Title: Mus musculus Sgo2a, Shugoshin 2A

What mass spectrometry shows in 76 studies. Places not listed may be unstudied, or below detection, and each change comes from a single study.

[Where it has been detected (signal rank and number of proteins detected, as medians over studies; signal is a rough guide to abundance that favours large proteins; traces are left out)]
- cortical GFP-negative cells [no. 500 of 4700 (1 study)]
- B16-F10 cells [no. 1700 of 7400 (1 study)]
- MH22a cells [no. 1600 of 6300 (1 study)]
- E0771 cells [no. 1700 of 6000 (1 study)]
- Th17 cells [no. 1800 of 6000 (1 study)]
- round spermatids [no. 2200 of 7000 (1 study)]
- ML-1 cells [no. 2300 of 7100 (1 study)]
- lung tumor [no. 2300 of 5500 (1 study)]
- CGR8 cells [no. 2700 of 6000 (1 study)]
- lymph node T cells [no. 3200 of 7000 (1 study)]
- mIMCD-3 cells [no. 2600 of 4700 (1 study)]
- embryonic stem cells [no. 2800 of 5100 (16 studies, middle half 2000 to 3000)]
- pluripotent stem cells [no. 3600 of 7000 (1 study)]
- spinal cord neural stem cells [no. 3200 of 5400 (1 study)]
- gastruloids [no. 3300 of 5500 (1 study)]
- spleen [no. 4200 of 8800 (2 studies, 3300 to 5100)]
- spermatogonia [no. 3500 of 5900 (2 studies, 2700 to 4300)]
- blood progenitor cells [no. 4600 of 8300 (1 study)]
- CD8+ T cells [no. 4300 of 7000 (4 studies, 3900 to 5200)]
- T cells [no. 4400 of 7400 (1 study)]
- spermatocytes [no. 4300 of 7000 (1 study)]
- Th2 cells [no. 4400 of 7200 (1 study)]
- embryonic fibroblasts [no. 4200 of 6500 (3 studies, 4000 to 4500)]
- MutuDC cells [no. 4400 of 6400 (1 study)]
- IMG microglial cells [no. 5100 of 8300 (1 study)]
- NIH-3T3 cells [no. 4700 of 6800 (1 study)]
- hepatoma cells [no. 5400 of 8600 (1 study)]

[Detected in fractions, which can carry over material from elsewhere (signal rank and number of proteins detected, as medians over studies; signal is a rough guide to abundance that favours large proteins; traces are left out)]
- embryonic stem cells, mitotic chromosomes [no. 190 of 3100 (1 study)]
- pachytene/diplotene/diakinesis spermatocytes, chromatin [no. 380 of 2000 (1 study)]
- embryonic stem cells, chromatin [no. 720 of 3700 (4 studies, 280 to 970)]
- embryonic stem cells, nuclear extract [no. 900 of 3800 (1 study)]
- pluripotent stem cells, chromatin [no. 1200 of 5600 (1 study)]
- early differentiated embryonic stem cells, chromatin [no. 1000 of 4200 (1 study)]
- embryonic stem cells, nucleus [no. 1100 of 4900 (2 studies, 710 to 1600)]

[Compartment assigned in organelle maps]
- nuclear chromatin [E14TG2a cells]
- chromatin [E14TG2a cells]

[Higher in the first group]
- anti-IgM (40 h) vs naive, in B cells purified from lymph nodes of adult C57BL/6 mice: quantified only in IgM (n=3)
- anti-IgM + anti-CD40 + IL-4 (40 h) vs naive, in B cells purified from lymph nodes of adult C57BL/6 mice: quantified only in IgM + CD40 + IL-4 (n=3)
- anti-IgM + IL-4 (40 h) vs naive, in B cells purified from lymph nodes of adult C57BL/6 mice: quantified only in IgM + IL-4 (n=3)
- S phase vs late G1 phase, in activated OT-1 CD8 T cells expanded in culture from mouse lymph nodes, fixed and sorted by cell cycle phase: 4.2-fold (n=3)
- G2 and M phase vs late G1 phase, in activated OT-1 CD8 T cells expanded in culture from mouse lymph nodes, fixed and sorted by cell cycle phase: 6.3-fold (n=3)
- CD3/CD28 stimulation for 48 h vs not stimulated, Foxk1 knockout, in CD8+ T cells from wild-type mice: quantified only in KO 48 h (n=4)
- CRM12 C. rodentium-attached cells (6 dpi) vs uninfected, in EpCAM+ colonic epithelial cells sorted from distal colon of C57BL/6 mice: 1.4-fold (n=3)
- CYLD-deficient vs wild-type, day 4 of reprogramming, in mouse embryonic fibroblasts and early iPSC colonies during reprogramming with Yamanaka factors: 1.9-fold (n=3)
- 2i + LIF medium vs serum + LIF medium, in chromatin purified by SPACE from 46C mouse embryonic stem cells: 2.2-fold (n=2)
- osmotic stress (sucrose 450 mosm/L, 24 h) vs control medium, both mock transfected, in mouse embryonic fibroblast (MEF) cells: 2.3-fold (n=5)
- osmotic stress (sucrose 450 mosm/L, 24 h) vs control medium, both Bpgm knockdown, in mouse embryonic fibroblast (MEF) cells: 2.6-fold (n=5)
- Pkp2 conditional knockout vs control, in right ventricle of mice: 1.4-fold (n=5)
- zygotene vs leptotene spermatocytes, in sorted male germ cells from mouse testis: 1.8-fold (n=3)
- early pachytene vs zygotene spermatocytes, in sorted male germ cells from mouse testis: 2.6-fold (n=3)
- hypoxia vs normoxia, wild type, in murine T cells: 2-fold (n=4)
- NHWD870 (4 mg/kg, 3 weeks) vs untreated, in testis of six-week-old male C57 mice: 1.4-fold (n=3)

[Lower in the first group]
- TLR9 ligand added vs none, in Rock1 knockout B cells stimulated with anti-IgM and anti-CD40, in splenic CD23+ B cells from mice, purified and stimulated in vitro: 1.5-fold (n=4)
- Compound 27 Elovl1 inhibitor (5 days) vs vehicle, in cytoplasmic fraction of bone marrow cells from INR leukemic mice co-cultured with bone marrow endothelial cells: 1.7-fold (n=3)
- Compound 27 Elovl1 inhibitor (7 days) vs vehicle, in membrane fraction of bone marrow cells from INR leukemic mice co-cultured with bone marrow endothelial cells: quantified only in 7 d vehicle (n=3)
- cycloheximide (12 h) vs untreated (12 h), in cultured early preimplantation embryos of mice: quantified only in Control 12 h (n=2)
- 48 h of epiblast-like cell induction vs untreated, in mouse embryonic stem cells (E14TG2a) differentiated towards epiblast-like cells: 2.6-fold (n=4)
- 72 h of epiblast-like cell induction vs untreated, in mouse embryonic stem cells (E14TG2a) differentiated towards epiblast-like cells: 4.5-fold (n=4)
- Elp3 knockout vs control, both DMSO, in mouse EPP2 pancreatic cancer cells with doxycycline-induced Cas9: 1.6-fold (n=5)
- Ctu1 knockout vs control, both with 50 nM rapamycin, in mouse EPP2 pancreatic cancer cells with doxycycline-induced Cas9: 1.6-fold (n=5)
- Elp3 knockout vs control, both with 50 nM rapamycin, in mouse EPP2 pancreatic cancer cells with doxycycline-induced Cas9: 1.7-fold (n=5)
- 72 h vs 0 h, in mouse embryonic stem cell-derived gastruloids: 5.7-fold (n=3)
- 96 h vs 0 h, in mouse embryonic stem cell-derived gastruloids: 3.3-fold (n=3)
- 48 h vs 0 h, in mouse embryonic stem cell-derived gastruloids: 3.1-fold (n=3)
- 120 h vs 0 h, in mouse embryonic stem cell-derived gastruloids: 4.7-fold (n=3)
- late 1-cell embryo vs MII oocyte, in mouse oocytes and preimplantation embryos: 1.8-fold (n=3)
- NPLC0393 vs no NPLC0393, both with CCl4, in liver of male C57BL/6 mice: 1.8-fold (n=3)
- bleomycin (21 days) vs PBS, in wild type, in lung of adult C57BL/6J mice: 1.6-fold (n=3)
- round spermatids vs late diplotene spermatocytes, in sorted male germ cells from mouse testis: 4.1-fold (n=3)
- IL-1β and IL-23 (psoriatic) vs IL-7 alone (homeostatic), in in vitro-expanded IL-17-producing γδ T cells from mouse lymph nodes: 1.6-fold (n=12)

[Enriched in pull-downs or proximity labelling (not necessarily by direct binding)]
- CBX1 reader-BASU pull-down vs nuclear BASU alone, in streptavidin pull-downs of nuclear lysates from mouse embryonic stem cells expressing BASU-tagged constructs: 3.1-fold (n=4)
- CBX7 reader-BASU pull-down vs nuclear BASU alone, in streptavidin pull-downs of nuclear lysates from mouse embryonic stem cells expressing BASU-tagged constructs: 2.5-fold (n=4)
- MBD1 MBD reader-BASU pull-down vs nuclear BASU alone, in streptavidin pull-downs of nuclear lysates from mouse embryonic stem cells expressing BASU-tagged constructs: 2.3-fold (n=4)
- flow-sorted mitotic chromosomes vs mitotic lysate pellet, in mitotic lysate pellet of metaphase-arrested mouse E14Tg2a embryonic stem cells: 4.9-fold (n=3)
- FLAG-Eif4a2 isoform 1 pull-down vs empty FLAG vector, in anti-FLAG pull-downs from Eif4a2-knockout mouse embryonic stem cells: quantified only in Eif4a2 iso1 (n=3)
- H3K9me3-targeted ProtA-Turbo vs IgG-targeted control, in Suv39h wild-type cells, in streptavidin pull-downs after antibody-targeted ProtA-Turbo biotinylation in mouse embryonic stem cells: 2.7-fold (n=2)
- TRF2 ChIP vs IgG ChIP, in ChIP pull-downs of crosslinked chromatin from mouse R1E embryonic stem cells: 2.8-fold (n=4)
- EU-labelled vs no-EU control, 2 h of NANOG degradation, in EU-RNA click-chemistry pull-downs from mouse embryonic stem cells: quantified only in EU 2 h (n=3)
- altSFPQ pull-down vs empty vector, in co-immunoprecipitations from mouse N2A cells expressing HA-tagged human SFPQ variants or empty vector: 2.1-fold (n=4)

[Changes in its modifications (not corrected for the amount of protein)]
- S253 phosphorylation (Q7TSY8): 450 mOsm/l medium vs 350 mOsm/l control, both at 37 °C, in quiescent primary lung fibroblasts from mice, grown to confluence in culture: 2.3-fold lower (n=2)
- S253 phosphorylation (Q7TSY8): 32 °C vs 37 °C, both in 350 mOsm/l medium, in quiescent primary lung fibroblasts from mice, grown to confluence in culture: 2.1-fold lower (n=2)
- S344 phosphorylation (Q7TSY8): Ybx1 shRNA knockdown vs non-targeting shRNA, in mouse Ba/F3 pro-B cells expressing JAK2 V617F: 2.1-fold higher (n=4)